Title: Putative mediator of RNA polymerase II transcription subunit 37c (LOC103635762) in Zea mays [K7VW90]

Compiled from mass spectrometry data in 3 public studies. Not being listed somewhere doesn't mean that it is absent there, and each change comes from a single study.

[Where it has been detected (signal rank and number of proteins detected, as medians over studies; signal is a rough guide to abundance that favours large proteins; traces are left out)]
- embryo | rank 85 of 1700 (1 study)
- callus | rank 170 of 1400 (1 study)
- root | rank 1600 of 5200 (1 study)
- leaf | rank 860 of 1200 (1 study)

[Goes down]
- callus induced from mature embryo (one month) vs mature embryo, in callus induced in culture from mature zygotic embryos of maize Tuxpeño VS-535 vs mature zygotic embryos of maize Tuxpeño VS-535: 1.5x (n=3)
- low nitrogen (10% N) vs high nitrogen (100% N), in leaves of popcorn inbred line P2 (high nitrogen use efficiency) at V6 stage: 12x (n=3)